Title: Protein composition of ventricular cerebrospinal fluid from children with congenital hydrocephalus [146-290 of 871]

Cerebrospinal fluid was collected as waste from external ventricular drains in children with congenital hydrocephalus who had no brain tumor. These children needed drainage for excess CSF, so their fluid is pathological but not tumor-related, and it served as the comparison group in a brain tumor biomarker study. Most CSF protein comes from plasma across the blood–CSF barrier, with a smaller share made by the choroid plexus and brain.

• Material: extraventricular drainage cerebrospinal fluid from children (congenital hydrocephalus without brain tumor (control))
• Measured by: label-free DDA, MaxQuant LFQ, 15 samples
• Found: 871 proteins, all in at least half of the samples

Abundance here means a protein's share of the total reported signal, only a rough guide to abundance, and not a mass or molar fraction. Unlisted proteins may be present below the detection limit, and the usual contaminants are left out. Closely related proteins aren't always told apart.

• MMP2 — 0.025%
• LDHB — 0.025%
• HSPG2 — 0.025%
• PROS1 — 0.025%
• APOC3 — 0.025%
• C6 — 0.024%
• NUCB1 — 0.024%
• A0A0J9YY99 – Ig-like domain-containing protein — 0.024%
• ATP6AP1 — 0.023%
• FSTL1 — 0.023%
• TIMP1 — 0.023%
• SCG5 — 0.023%
• IGKV4-1 — 0.022%
• COL6A3 — 0.022%
• TNC — 0.021%
• ALDOA — 0.021%
• WFIKKN2 — 0.021%
• CUTA — 0.021%
• IGSF21 — 0.02%
• EPHA4 — 0.02%
• PAM — 0.02%
• BTD — 0.02%
• PSAP — 0.02%
• NTM — 0.02%
• PCOLCE — 0.02%
• PRDX2 — 0.019%
• SEZ6L — 0.019%
• HBD — 0.019%
• VIM — 0.019%
• AGRN — 0.019%
• GTF2IRD2 — 0.019%
• C8B — 0.019%
• S100A9 — 0.018%
• THY1 — 0.018%
• CSF1R — 0.018%
• TMSB4X — 0.018%
• IGHV5-51 — 0.018%
• COL18A1 — 0.018%
• FTL — 0.017%
• NRXN3 — 0.017%
• PELI1 — 0.017%
• COL1A1 — 0.017%
• GPX3 — 0.017%
• MEGF8 — 0.016%
• YWHAZ — 0.016%
• C2 — 0.016%
• LYZ — 0.016%
• TPI1 — 0.016%
• NID2 — 0.016%
• GOLM1 — 0.016%
• CD44 — 0.015%
• VSTM2A — 0.015%
• LMAN2 — 0.015%
• GOT1 — 0.015%
• QSOX1 — 0.015%
• PLXDC2 — 0.015%
• ACTA1 — 0.015%
• ITIH3 — 0.014%
• SEMA7A — 0.014%
• GFAP — 0.014%
• SEZ6L2 — 0.014%
• PON1 — 0.014%
• IGLV3-9 — 0.014%
• ITIH5 — 0.014%
• CA1 — 0.013%
• ENO1 — 0.013%
• IGHV3-43D — 0.013%
• C8A — 0.013%
• CTSB — 0.013%
• UBE2V2 — 0.013%
• LCP1 — 0.013%
• SERPINA4 — 0.013%
• C1QA — 0.013%
• ECM1 — 0.013%
• APOC1 — 0.012%
• NCAM2 — 0.012%
• C8G — 0.012%
• IGHV4-38-2 — 0.012%
• KIAA1586 — 0.012%
• IGHV3-7 — 0.012%
• TPP1 — 0.012%
• PLCG2 — 0.011%
• SH3D19 — 0.011%
• SAA4 — 0.011%
• GAPDH — 0.011%
• POSTN — 0.011%
• IGFBP6 — 0.011%
• CADM3 — 0.011%
• CADM4 — 0.011%
• COL1A2 — 0.01%
• CALR — 0.01%
• IGLV3-21 — 0.01%
• PFN1 — 0.01%
• APOC2 — 0.01%
• BASP1 — 0.01%
• PPIA — 0.01%
• PTPRN2 — 0.0096%
• IGKV1-33/IGKV1D-33 — 0.0096%
• EFCAB5 — 0.0096%
• TPP2 — 0.0093%
• SEZ6 — 0.0092%
• WDR87 — 0.0091%
• IGLV1-47 — 0.0091%
• PTPRS — 0.009%
• CHI3L2 — 0.009%
• RNASET2 — 0.0089%
• GPR37L1 — 0.0088%
• CADM1 — 0.0088%
• DBI — 0.0087%
• CFD — 0.0087%
• SCRG1 — 0.0087%
• SERPINI1 — 0.0086%
• NRXN2 — 0.0086%
• L1CAM — 0.0085%
• NPC2 — 0.0085%
• COL5A1 — 0.0084%
• ALCAM — 0.0084%
• CGREF1 — 0.0083%
• F12 — 0.0083%
• S100A8 — 0.0083%
• LAMP2 — 0.0082%
• GDI2 — 0.0082%
• VASN — 0.0082%
• PGAM1 — 0.008%
• IGLV3-25 — 0.0079%
• PI16 — 0.0077%
• PTPRD — 0.0076%
• HSPA5 — 0.0076%
• NID1 — 0.0075%
• VCAM1 — 0.0075%
• NPDC1 — 0.0074%
• ITGAM — 0.0074%
• VCAN — 0.0072%
• LY6H — 0.0072%
• SELENOP — 0.0071%
• IGKV2-24/IGKV2D-24 — 0.007%
• TIMP2 — 0.0069%
• PIK3IP1 — 0.0069%
• CD99L2 — 0.0068%
• APLP2 — 0.0068%
• TMEM132A — 0.0067%
• PEBP4 — 0.0067%
• IGFALS — 0.0067%
• MMP3/MMP10 — 0.0066%
• IGHV1OR15-1 — 0.0066%